# CCT6 (Chaperonin-containing T-complex subunit) in Candida albicans

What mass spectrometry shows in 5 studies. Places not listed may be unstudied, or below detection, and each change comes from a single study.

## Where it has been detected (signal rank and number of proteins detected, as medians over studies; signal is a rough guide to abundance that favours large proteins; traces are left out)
* cultured cells | rank 510 of 3600 (3 studies, 420 to 720)
* bone marrow-derived macrophages (Mus musculus with Candida albicans) | rank 2300 of 9300 (1 study)

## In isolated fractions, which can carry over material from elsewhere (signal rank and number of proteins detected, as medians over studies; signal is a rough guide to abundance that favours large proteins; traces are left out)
* cultured cells, mitochondria | rank 590 of 2000 (1 study)